# SLE1 (Protein SLE1) in Glycine max

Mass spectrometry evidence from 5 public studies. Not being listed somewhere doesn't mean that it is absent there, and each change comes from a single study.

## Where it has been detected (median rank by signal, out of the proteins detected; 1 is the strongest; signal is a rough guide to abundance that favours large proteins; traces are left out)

seed: rank 76 of 3500 (1 study)
alternative protein food: rank 120 of 4300 (1 study)
soy milk: rank 39 of 160 (1 study)
tempeh (microbial community with Glycine max): rank 130 of 1100 (1 study)
tofu: rank 600 of 1300 (1 study)
radicle: rank 1300 of 3100 (1 study)

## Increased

50 mM CaCl2 vs water, in radicles of germinating soybean seeds: 5-fold (n=3)